== Rrp1b (Ribosomal RNA processing protein 1 homolog B) in Mus musculus ==

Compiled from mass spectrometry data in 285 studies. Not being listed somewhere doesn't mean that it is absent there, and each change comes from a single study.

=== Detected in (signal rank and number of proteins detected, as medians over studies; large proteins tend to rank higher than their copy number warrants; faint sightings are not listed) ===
lung adenocarcinoma cells [rank 460 of 5500 (1 study)]
posterior presomitic mesoderm [rank 890 of 7400 (1 study)]
Th17 cells [rank 710 of 4600 (2 studies, 460 to 950)]
LLC cells [rank 800 of 5500 (1 study)]
lymph node T cells [rank 920 of 7000 (1 study)]
blood progenitor cells [rank 1000 of 8300 (1 study)]
CGR8 cells [rank 870 of 6000 (1 study)]
activated CD4+ T cells [rank 800 of 4600 (2 studies, 640 to 950)]
anterior presomitic mesoderm [rank 1000 of 7500 (1 study)]
embryonic stem cells [rank 870 of 4900 (26 studies, middle half 690 to 1300)]
lineage-negative bone marrow cells [rank 790 of 4000 (1 study)]
pluripotent stem cells [rank 1100 of 7000 (1 study)]
somites [rank 1100 of 7500 (1 study)]
gastruloids [rank 960 of 5000 (1 study)]
E0771 cells [rank 1100 of 6000 (1 study)]
LM3 cells [rank 1100 of 5800 (1 study)]
cytotoxic T cells [rank 1200 of 6600 (5 studies, 1100 to 1300)]
embryo [rank 1100 of 5700 (1 study)]
MH22a cells [rank 1200 of 6300 (1 study)]
ML-1 cells [rank 1300 of 7000 (1 study)]
head [rank 1200 of 5800 (1 study)]
CD8+ T cells [rank 1300 of 6500 (15 studies, middle half 860 to 1800)]
hepatoma cells [rank 1500 of 8600 (1 study)]
B16-F10 cells [rank 1400 of 7400 (1 study)]
IMG microglial cells [rank 1500 of 7700 (2 studies, 1100 to 1900)]
spermatogonia [rank 1300 of 5900 (2 studies, 950 to 1700)]
immortalized bone marrow-derived macrophages [rank 1200 of 4400 (5 studies, 1000 to 1300)]
J774A.1 cells [rank 1400 of 5900 (1 study)]
colon epithelium (Mus musculus with Citrobacter rodentium) [rank 1400 of 6300 (1 study)]
mIMCD-3 cells [rank 1300 of 5100 (2 studies, 1100 to 1500)]
kidney medullary cells [rank 1200 of 4200 (1 study)]
activated splenocytes [rank 1300 of 5000 (1 study)]
BMA3.1A7 cells [rank 1400 of 5500 (1 study)]
embryo head [rank 1600 of 7400 (1 study)]
spermatocytes [rank 1600 of 7000 (1 study)]
retinal progenitor cells [rank 1300 of 4700 (1 study)]
Th2 cells [rank 1700 of 7200 (2 studies, 1100 to 2200)]
adipose tissue [rank 1600 of 6500 (1 study)]
induced regulatory T cells [rank 1200 of 3800 (1 study)]
Ba/F3 cells [rank 1400 of 4900 (3 studies, 1300 to 2000)]
activated B cells [rank 1800 of 7800 (2 studies, 740 to 2900)]
neural stem cells [rank 1600 of 6000 (2 studies, 970 to 2200)]
naive CD8+ T cells [rank 1400 of 4700 (2 studies, 1300 to 1500)]
MEF cells [rank 1500 of 5100 (1 study)]
intestinal epithelial cells [rank 1800 of 7300 (1 study)]
T cells [rank 1800 of 6800 (2 studies, 1400 to 2200)]
Hoxb8 progenitor cells [rank 1500 of 4800 (1 study)]
leukemia stem cells [rank 1700 of 6100 (2 studies, 1100 to 2300)]
BV-2 cells [rank 1700 of 6100 (4 studies, 1400 to 2000)]
pancreatic cancer organoids [rank 1600 of 5100 (1 study)]
preCFU-E bone marrow progenitors [rank 1500 of 4400 (1 study)]
Neuro-2a cells [rank 1900 of 6900 (3 studies, 1000 to 2000)]
γδT17 cells [rank 1800 of 6100 (1 study)]
pre-B cells [rank 1300 of 3100 (1 study)]
fibroblasts [rank 1900 of 6400 (2 studies, 1700 to 2200)]
colon epithelial cells [rank 2000 of 6800 (3 studies, 1400 to 3500)]
CD4+ T cells [rank 2100 of 7100 (7 studies, 1700 to 3100)]
neuroblastoma tumor [rank 2300 of 8200 (2 studies, 1900 to 2600)]
NSC-34 cells [rank 2000 of 6300 (1 study)]
preMegE bone marrow progenitors [rank 1600 of 4200 (1 study)]
N9 microglia [rank 2000 of 6300 (1 study)]
bone marrow inflammatory monocytes [rank 2100 of 6700 (1 study)]
embryonic fibroblasts [rank 2200 of 6400 (17 studies, middle half 1600 to 3000)]
marginal zone B cells [rank 1900 of 4900 (1 study)]
splenic marginal zone B cells [rank 1900 of 4900 (1 study)]
pancreas [rank 2400 of 7900 (1 study)]
immortalized macrophages [rank 1900 of 4900 (1 study)]
T-cell blasts [rank 1800 of 4100 (1 study)]
RAW264.7 cells [rank 2000 of 5100 (4 studies, 1200 to 2300)]
B cells [rank 2300 of 6800 (2 studies, 2200 to 2400)]
MutuDC cells [rank 2200 of 6400 (1 study)]
AML cells [rank 2100 of 5600 (1 study)]
primary myoblasts [rank 2000 of 5000 (2 studies, 1400 to 2600)]
Pfa1 cells [rank 1900 of 4100 (1 study)]
bone marrow monocytes [rank 2000 of 4100 (1 study)]
cecal submucosal edema [rank 1400 of 2100 (1 study)]
neural retina [rank 2500 of 6200 (2 studies, 2400 to 2600)]
naive CD4+ T cells [rank 2000 of 4200 (2 studies)]
natural killer cells [rank 2100 of 4600 (2 studies, 2000 to 2300)]
spinal cord neural stem cells [rank 2300 of 5400 (1 study)]
intestinal crypts [rank 2000 of 3800 (2 studies, 1200 to 2800)]
spleen B cells [rank 2500 of 5900 (2 studies, 2200 to 2800)]
muscle stem cells [rank 2500 of 5900 (2 studies, 2400 to 2700)]
testis [rank 3200 of 8900 (2 studies, 2500 to 3800)]
hematopoietic progenitor cells [rank 2800 of 6600 (1 study)]
GT1-7 cells [rank 2200 of 4200 (1 study)]
hepatocytes [rank 2900 of 7100 (2 studies, 2800 to 3100)]
cancer-associated fibroblasts [rank 2600 of 5500 (1 study)]
AML12 cells [rank 2600 of 5600 (2 studies, 2300 to 2900)]
B16 cells [rank 2600 of 5600 (1 study)]
C2C12 cells [rank 2700 of 6100 (2 studies, 1700 to 3700)]
NIH-3T3 cells [rank 2600 of 5700 (5 studies, 1700 to 2700)]
retina [rank 2700 of 5800 (7 studies, 870 to 3800)]
neocortex [rank 2500 of 5100 (1 study)]
cardiac outflow tract [rank 2900 of 6200 (1 study)]
microglia [rank 2900 of 6300 (5 studies, 850 to 4100)]
paw skin [rank 3100 of 6900 (2 studies, 2000 to 4100)]
macrophages [rank 2800 of 5500 (2 studies, 2300 to 3200)]
Y1 cells [rank 2200 of 3400 (1 study)]
mast cells [rank 3100 of 6600 (1 study)]
tenocytes [rank 3000 of 6200 (1 study)]
intestinal organoids [rank 2800 of 5300 (2 studies, 1700 to 3900)]
primary neurons [rank 3700 of 9200 (1 study)]
blastocyst [rank 2600 of 4400 (3 studies, 1200 to 2900)]
round spermatids [rank 3300 of 7000 (1 study)]
pancreatic epithelial cells [rank 3000 of 5400 (1 study)]
small intestine epithelium [rank 2800 of 4900 (1 study)]
Hepa 1-6 cells [rank 3300 of 6100 (2 studies, 2700 to 3900)]
ovary [rank 3500 of 6900 (2 studies, 3400 to 3700)]
spleen [rank 3900 of 8200 (6 studies, 2400 to 4700)]
CLU177 cells [rank 2800 of 4100 (1 study)]
lung fibroblasts [rank 3600 of 7100 (1 study)]
Hoxb8-derived macrophages [rank 2900 of 4300 (1 study)]
thymus [rank 3900 of 7900 (2 studies, 3000 to 4800)]
bone marrow pro/pre-B cells [rank 2900 of 4200 (1 study)]
cortical astrocytes [rank 3800 of 6500 (1 study)]
pancreatic cancer cells [rank 3900 of 7100 (1 study)]
small intestine [rank 3900 of 6900 (1 study)]
bone marrow-derived macrophages [rank 3900 of 6400 (4 studies, 2700 to 4400)]
colon [rank 4600 of 8700 (2 studies, 4400 to 4800)]
lung tumor [rank 3700 of 5500 (1 study)]
spinal cord macrophages [rank 4500 of 8400 (1 study)]
cortical neurons [rank 4100 of 7000 (2 studies, 3700 to 4600)]
liver [rank 4300 of 7400 (9 studies, middle half 3100 to 5200)]
small cell lung cancer cells [rank 3800 of 5700 (1 study)]
pelvis [rank 4000 of 6100 (1 study)]
kidney [rank 4500 of 7500 (4 studies, 2100 to 6700)]
heart [rank 4000 of 6000 (2 studies, 3100 to 5000)]
glomeruli [rank 5200 of 9700 (1 study)]
lung [rank 4700 of 7900 (5 studies, 2700 to 5300)]
forearm bone [rank 4300 of 6400 (1 study)]
peritoneal macrophages [rank 4500 of 6800 (1 study)]
femur [rank 4400 of 6200 (1 study)]
MIN6 cells [rank 5000 of 8300 (1 study)]
thoracic aorta [rank 5200 of 7900 (1 study)]
stomach [rank 5200 of 7700 (1 study)]

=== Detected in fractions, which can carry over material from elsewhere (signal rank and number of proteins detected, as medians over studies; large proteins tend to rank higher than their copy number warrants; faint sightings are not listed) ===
pluripotent stem cells, chromatin [rank 210 of 5600 (1 study)]
embryonic stem cells, chromatin [rank 190 of 3400 (6 studies, 45 to 420)]
epiblast stem cells, chromatin [rank 260 of 4000 (1 study)]
early differentiated embryonic stem cells, chromatin [rank 310 of 4200 (1 study)]
leptotene/zygotene spermatocytes, chromatin [rank 210 of 1700 (1 study)]
embryonic stem cells, acid-extracted histones [rank 180 of 1200 (1 study)]
induced regulatory T cells, cell surface [rank 260 of 2400 (1 study)]
embryonic stem cells, nucleus [rank 370 of 4200 (3 studies, 270 to 1000)]
embryonic stem cells, mitotic chromosomes [rank 370 of 3100 (1 study)]
embryonic stem cells, nuclear extract [rank 450 of 3200 (2 studies, 230 to 680)]
stem cells, chromatin [rank 860 of 4600 (1 study)]
C2C12 cells, nucleus [rank 970 of 5800 (1 study)]
retina outer nuclear layer, outer nuclear layer [rank 850 of 3200 (1 study)]

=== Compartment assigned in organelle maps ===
nucleus, non-chromatin [E14TG2a cells]

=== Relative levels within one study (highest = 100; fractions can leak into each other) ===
blastocyst 100, morula 38, 8-cell embryo 24, 4-cell embryo 11, down to late 2-cell embryo 10
BV-2 cells 100, microglia 68, cultured microglia 7
paw skin 100, dorsal root ganglion 12
fractions of neural stem cells: nucleus 100, whole 17, cytosol 17

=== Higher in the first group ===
primary B cells from mouse lymph nodes, activated in culture | LPS + IL-4 stimulation vs naive | 4.1× (n=3)
primary B cells from mouse lymph nodes | activated vs naive | 12× (n=3)
CD19+ B cells sorted from lymph nodes of adult C57BL/6 mice | LPS and IL-4 (24 h) vs naive | 7.4× (n=3)
B cells purified from lymph nodes of adult C57BL/6 mice | anti-CD40 (40 h) vs naive | 3.5× (n=3)
B cells purified from lymph nodes of adult C57BL/6 mice | anti-CD40 + IL-4 (40 h) vs naive | 9.3× (n=3)
B cells purified from lymph nodes of adult C57BL/6 mice | anti-IgM (40 h) vs naive | 6.8× (n=3)
B cells purified from lymph nodes of adult C57BL/6 mice | anti-IgM + anti-CD40 (40 h) vs naive | 8.6× (n=3); this study has 2 more such comparisons
blastocysts from C57BL/6J female x PWK/PhJ male mice, cultured in vitro from 8-cell embryos vs full-grown oocytes of C57BL/6J female mice | blastocyst vs full-grown oocyte | quantified only in Blastocyst (n=2)
sorted CD45-intermediate B220-intermediate IgM-negative pro- and pre-B cell precursors from bone marrow of mice | leukemia with heterozygous mutant IL7R vs control pro/pre-B cells | 1.9× (n=3)
sorted CD45-intermediate B220-intermediate IgM-negative pro- and pre-B cell precursors from bone marrow of mice | leukemia with homozygous mutant IL7R vs control pro/pre-B cells | 2.2× (n=3)
CD8+ T cells from wild-type mice | CD3/CD28 stimulation for 48 h vs not stimulated, Foxk1 knockout | 1.8× (n=4)
decellularized extracellular matrix of colon from mice | DSS colitis day 80 vs healthy | 2.9× (n=5)
EpCAM+ colonic epithelial cells sorted from distal colon of C57BL/6 mice | wild-type C. rodentium-attached cells (6 dpi) vs uninfected | 1.6× (n=3)
EpCAM+ colonic epithelial cells sorted from distal colon of C57BL/6 mice | CRM12 C. rodentium-attached cells (6 dpi) vs uninfected | 1.5× (n=3)
mouse embryonic fibroblasts and early iPSC colonies during reprogramming with Yamanaka factors | CYLD-deficient vs wild-type, day 4 of reprogramming | 1.8× (n=3)
immortalized mouse macrophages with CRISPR MARCKS knockout | LPS (6 h) vs untreated, in MARCKS knockout cells | 1.6× (n=3)
immortalized mouse macrophages with CRISPR MARCKS knockout | LPS (24 h) vs untreated, in MARCKS knockout cells | 1.6× (n=3)
intestinal epithelial cells isolated from the colon of mice | wild-type Citrobacter rodentium infection vs uninfected | 2.5× (n=2)
cytoplasmic fraction of livers from 3-month-old C57BL/6 mice | hepatocyte-specific Atg7 knockout vs control | 5.9×
cytoplasmic fraction of livers from 3-month-old C57BL/6 mice | hepatocyte Atg7 knockout with p62 S351A vs control | 7.9×
allograft tumors of mouse melanoma cells grown in C57BL/6 mice | Ndufs4 knockout vs non-targeting control | 1.6× (n=4)
naive CD4+ T cells purified from spleens of mice | 24 h activation with anti-CD3/CD28 vs resting, young mice | 8.2× (n=3)
mouse NIH-3T3 fibroblasts | valinomycin vs vehicle | 3.4× (n=3)
primary hepatocytes isolated from liver of adult male C57BL/6NTac mice and 2D-cultured vs liver of adult male C57BL/6NTac mice | 24 h 2D culture of primary hepatocytes vs whole liver | quantified only in Cultured 24 h (n=8)
photoreceptor segments of retinas from 2.5-month-old mice | rod-specific Vhl knockout vs control | 1.8× (n=6)

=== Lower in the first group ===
splenic follicular B cells from mice, sorted and activated in culture with anti-IgM and IL-4 for 24 h | Myc knockout vs control | 2× (n=3)
primary B cells from mouse lymph nodes, activated in culture | rapamycin vs no rapamycin, both with anti-IgM + anti-CD40 + IL-4 | 1.7× (n=3)
primary B cells from mouse lymph nodes | MYCi361 vs untreated, both activated | 1.6× (n=3)
cytoplasmic fraction of bone marrow cells from INR leukemic mice co-cultured with bone marrow endothelial cells | Compound 27 Elovl1 inhibitor (5 days) vs vehicle | 1.7× (n=3)
membrane fraction of bone marrow cells from INR leukemic mice co-cultured with bone marrow endothelial cells | Compound 27 Elovl1 inhibitor (7 days) vs vehicle | 1.8× (n=3)
brain of C57BL/6J mice | 4 weeks vs 1 week of age | 2× (n=9)
EpCAM+ colonic epithelial cells sorted from distal colon of C57BL/6 mice | C. rodentium-attached vs non-attached cells, wild-type infection at 6 dpi | 1.7× (n=3)
EpCAM+ colonic epithelial cells sorted from distal colon of C57BL/6 mice | C. rodentium-attached vs non-attached cells, CRM12 infection at 6 dpi | 1.4× (n=3)
cultured mouse cells with wild-type ZNG1 | Beng50 vs untreated, wild-type cells | 1.5× (n=4)
cultured dorsal root ganglion explants of adult wild-type mice | oxaliplatin (50 uM, 48 h) vs vehicle | 2× (n=4)
cultured dorsal root ganglion explants of adult wild-type mice | oxaliplatin (25 uM, 48 h) vs vehicle | 2× (n=4)
mouse embryonic stem cell-derived gastruloids | 120 h vs 0 h | 1.6× (n=3)
neutrophils differentiated from mouse Hoxb8 cells for 4 days vs mouse Hoxb8 cell-derived progenitors, before differentiation | day 4 neutrophils vs day 0 progenitors, control cells | 4.4× (n=3)
mini-gut organoids grown from mouse Lgr5+ intestinal stem cells in Matrigel | differentiated enterocyte-like state (Wnt inhibition with IWP-2) vs crypt-like state (Wnt stimulation with CHIR99021) | 5.9× (n=3)
mini-gut organoids grown in Matrigel from mouse Lgr5+ intestinal stem cells | differentiated (Wnt inhibition, IWP-2) vs crypt-like (Wnt stimulation, CHIR99021) | 5.4× (n=3)
kidney of C57BL/6J mice | 4 weeks vs 1 week of age | 2.7× (n=10)
Slc33a1 knockout KPK mouse lung cancer cells | Slc33a1 knockout with empty vector vs Slc33a1 cDNA add-back | 1.4× (n=3)
macrophages differentiated in culture from mouse Hoxb8 progenitors with M-CSF | poly(I:C) (10 µg/ml, 24 h) vs untrained | 1.6× (n=4)
cultured primary mouse mast cells | IgE and IL-33 vs untreated | 1.5× (n=4)
mouse NIH-3T3 fibroblasts | valinomycin with oleic acid vs valinomycin alone | 2.2× (n=3)

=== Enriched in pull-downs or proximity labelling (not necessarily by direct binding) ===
anti-GFP pull-downs from mouse CAD cells | IRSp53-GFP pull-down vs GFP alone, both untreated | 6.3× (n=5)
microcystin-LR bead pull-downs from mouse embryonic fibroblasts | microcystin-LR beads vs empty beads, double knockout cells | 4.8× (n=3)
co-immunoprecipitations from wild-type mouse embryonic stem cells | EED pull-down vs control IgG | quantified only in EED pull-down (n=3)
anti-SNF2H pull-downs from mouse embryonic stem cells | SNF2H IP in wild-type cells vs mock IP in Snf2h knockout cells | 7.6× (n=3)
EU-RNA click-chemistry pull-downs from mouse embryonic stem cells | EU-labelled vs no-EU control, 0 h of NANOG degradation | 9.1× (n=3)
EU-RNA click-chemistry pull-downs from mouse embryonic stem cells | EU-labelled vs no-EU control, 2 h of NANOG degradation | 3.7× (n=3)
EU-RNA click-chemistry pull-downs from mouse embryonic stem cells | EU-labelled vs no-EU control, 6 h of NANOG degradation | 2.9× (n=3)
phagosome lumen proximity-labeling pull-downs from immortalized mouse bone marrow-derived macrophages | HRP-coated E. coli phagosome labeling vs unlabeled E. coli control | 3.8× (n=3)
streptavidin pull-downs of biotinylated proteins from S-phase synchronized mouse NIH3T3 cells | POLE3-TurboID pull-down vs control | 89× (n=2)
streptavidin pull-downs of biotinylated proteins from S-phase synchronized mouse NIH3T3 cells | POLE4-TurboID pull-down vs control | 19× (n=2)
streptavidin pull-downs with biotinylated RNA oligonucleotides from lysate of mouse NSC-34 cells | Biotin-pd7SK pull-down vs scrambled Biotin-scr control | 6.1× (n=3)
anti-FLAG pull-downs from nuclear extracts of mouse P19 cells expressing Trnp1 | FLAG-Trnp1 pull-down vs untagged Trnp1 control | 2.1× (n=3)
nucleic acid affinity pull-downs from lysates of mouse RAW 264.7 macrophages | double-stranded ISD vs single-stranded ISD DNA | 6.4× (n=4)
nucleic acid affinity pull-downs from lysates of mouse RAW 264.7 macrophages | RNA:ISD hybrid vs single-stranded ISD DNA | 3.2× (n=4)

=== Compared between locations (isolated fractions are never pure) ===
Mus musculus | cTECs vs mTECs | 1.5× lower (n=3)
mouse neural stem cells | nucleus vs whole cell input | 5.8× higher (n=4)
mouse neural stem cells | nucleus vs cytosol | 6× higher (n=4)
Mus musculus | sorted mast cells vs total peritoneal exudate cells | 6.2× lower (n=6)
Mus musculus | pDC vs cDC2 | 1.9× lower (n=4)
Mus musculus | outer nuclear layer vs photoreceptor segments, in control mice | 3.1× higher (n=6)
Mus musculus T-cell blasts | TIS vs parental cell lysate | 4× lower (n=3)
Mus musculus T-cell blasts | exosomes vs parental cell lysate | 2× lower (n=3)

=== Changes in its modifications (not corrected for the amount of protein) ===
S287 phosphorylation (Q91YK2): ULK1/ULK2 double knockout mouse embryonic fibroblasts | HBSS starvation (1 h) vs fed DMEM, in ULK1-re-expressing cells | 2.1× higher (n=5)
S405 phosphorylation (Q91YK2): mouse Ba/F3 pro-B cells expressing JAK2 | JAK2 V617F vs wild-type JAK2, both untreated | 1.7× higher (n=4)
S405 phosphorylation (Q91YK2): mouse embryonic stem cells (E14TG2a) differentiated towards epiblast-like cells | 72 h of epiblast-like cell induction vs untreated | 4.1× higher (n=4)
S405 phosphorylation (UID54139): mouse IB10 embryonic stem cells | 1 Gy X-rays vs unirradiated, 5 min after irradiation | 1.5× higher (n=6)
S405 phosphorylation (Q91YK2): mouse NIH3T3 cell clones stably expressing human Erk1 | BVD-523 vs no inhibitor, Erk1 R84S, day 3 | 2.1× lower (n=3)
S407 phosphorylation (UID124854): mouse IB10 embryonic stem cells | 1 Gy X-rays vs unirradiated, 5 min after irradiation | 2.3× higher (n=6)
S528 phosphorylation (Q91YK2): mouse Ba/F3 pro-B cells expressing JAK2 | JAK2 V617F vs wild-type JAK2, both untreated | 2.1× lower (n=4)
S528 phosphorylation (Q91YK2): mouse Ba/F3 pro-B cells expressing JAK2 | ruxolitinib and EPO vs EPO alone, wild-type JAK2 | 2× lower (n=4)
S528 phosphorylation (Q91YK2): mouse embryonic stem cells grown in SILAC medium | etoposide (0.5 µM, 4 h) vs untreated | 2.6× lower (n=2)
S528 phosphorylation (Q91YK2): Erk1-knockout, Erk2-null mouse embryonic stem cells expressing analogue-sensitive Erk2 Q103A and inducible cRAF-ErT2 | 1-NM-PP1 vs DMSO pretreatment, both with 4OHT induction | 1.6× lower (n=3)
S528 phosphorylation (Q91YK2): mouse NIH3T3 cell clones stably expressing human Erk1 | day 3 vs day 1 after plating, Erk1 R84H | 3.6× lower (n=3)
S672 phosphorylation (Q91YK2): mouse embryonic stem cells grown in SILAC medium | etoposide (0.5 µM, 4 h) vs untreated | 3.4× lower (n=2)
S672 phosphorylation (Q91YK2): Erk1-knockout, Erk2-null mouse embryonic stem cells expressing analogue-sensitive Erk2 Q103A and inducible cRAF-ErT2 | 4OHT induction of cRAF-ErT2 (2 h) vs non-induced, both with DMSO | 1.6× higher (n=3)
S672 phosphorylation (Q91YK2): mouse NIH3T3 cell clones stably expressing human Erk1 | day 3 vs day 1 after plating, wild-type Erk1 | 6.4× lower (n=3)
S672 phosphorylation (Q91YK2): mouse NIH3T3 cell clones stably expressing human Erk1 | day 3 vs day 1 after plating, Erk1 R84H | 4.5× lower (n=3)
S672 phosphorylation (Q91YK2): mouse NIH3T3 cell clones stably expressing human Erk1 | day 3 vs day 1 after plating, Erk1 R84S | 3.7× lower (n=3)
S672 phosphorylation (Q91YK2): mouse NMuMG mammary epithelial cells stably expressing the indicated construct | Fgfr2 lacking exon 18 vs full-length Fgfr2 | 1.8× higher (n=4)
S697 phosphorylation (Q91YK2): mouse embryonic stem cells grown in SILAC medium | etoposide (0.5 µM, 4 h) vs untreated | 4.4× lower (n=2)
S698 phosphorylation (Q91YK2): mouse Ba/F3 pro-B cells expressing JAK2 | ruxolitinib and EPO vs EPO alone, wild-type JAK2 | 2.2× higher (n=4)
S698 phosphorylation (Q91YK2): Erk1-knockout, Erk2-null mouse embryonic stem cells expressing analogue-sensitive Erk2 Q103A and inducible cRAF-ErT2 | 4OHT induction of cRAF-ErT2 (2 h) vs non-induced, both with DMSO | 1.6× higher (n=3)
S698 phosphorylation (Q91YK2): Erk1-knockout, Erk2-null mouse embryonic stem cells expressing analogue-sensitive Erk2 Q103A and inducible cRAF-ErT2 | 1-NM-PP1 vs DMSO pretreatment, both with 4OHT induction | 1.6× lower (n=3)
S705 phosphorylation (Q91YK2): mouse Ba/F3 pro-B cells expressing JAK2 | JAK2 V617F vs wild-type JAK2, both untreated | 3.3× higher (n=4)
S705 phosphorylation (Q91YK2): mouse Ba/F3 pro-B cells expressing JAK2 | EPO vs untreated, wild-type JAK2 | 4.2× higher (n=4)
S705 phosphorylation (Q91YK2): ULK1/ULK2 double knockout mouse embryonic fibroblasts | HBSS starvation (1 h) vs fed DMEM, in ULK1-re-expressing cells | 2.2× lower (n=5)
T527 phosphorylation (Q91YK2): Erk1-knockout, Erk2-null mouse embryonic stem cells expressing analogue-sensitive Erk2 Q103A and inducible cRAF-ErT2 | 4OHT induction of cRAF-ErT2 (2 h) vs non-induced, both with DMSO | 1.4× higher (n=3)
T527 phosphorylation (Q91YK2): Erk1-knockout, Erk2-null mouse embryonic stem cells expressing analogue-sensitive Erk2 Q103A and inducible cRAF-ErT2 | 1-NM-PP1 vs DMSO pretreatment, both with 4OHT induction | 1.5× lower (n=3)